Gallus gallus BUD31 – Protein BUD31 homolog

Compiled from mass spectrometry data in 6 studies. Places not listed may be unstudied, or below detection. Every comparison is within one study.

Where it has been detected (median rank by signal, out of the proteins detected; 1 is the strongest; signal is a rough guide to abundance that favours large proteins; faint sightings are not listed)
chondrogenic micromass culture: rank 930 of 5900 (1 study)
DT40 cells: rank 1500 of 4100 (1 study)
bursa of Fabricius (Gallus gallus with Reticuloendotheliosis virus): rank 2400 of 5600 (1 study)
liver: rank 2600 of 5300 (1 study)
brain: rank 3200 of 6300 (1 study)

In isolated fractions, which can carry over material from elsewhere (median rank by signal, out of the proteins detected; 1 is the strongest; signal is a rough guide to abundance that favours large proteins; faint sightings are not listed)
DT40 cells, chromatin: rank 1200 of 4200 (1 study)

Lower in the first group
chondrogenic micromass cultures from chicken embryonic limb bud chondroprogenitor cells; day 15 vs day 1 of chondrogenic culture: 1.8x (n=3)
chondrogenic micromass cultures from chicken embryonic limb bud chondroprogenitor cells; day 6 vs day 1 of chondrogenic culture: 2.4x (n=3)

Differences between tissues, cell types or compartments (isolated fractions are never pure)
Gallus gallus embryo cells; migrasomes (collagen) vs cell body: 2x lower (n=3)
Gallus gallus embryo cells; migrasomes (trypsin) vs cell body: 2.2x lower (n=2)